**XP_003130369.3 calcyclin-binding protein isoform X1 in Sus scrofa**

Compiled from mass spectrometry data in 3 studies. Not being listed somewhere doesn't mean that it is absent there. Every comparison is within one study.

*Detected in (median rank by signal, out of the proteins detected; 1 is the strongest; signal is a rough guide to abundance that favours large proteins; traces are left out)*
  muscle satellite cells: rank 900 of 2700 (1 study)
  skeletal muscle (thigh): rank 750 of 1700 (1 study)
  skeletal muscle (upper arm): rank 860 of 1600 (1 study)
  skeletal muscle: rank 1000 of 1800 (2 studies, 960 to 1000)
  heart: rank 1100 of 1700 (1 study)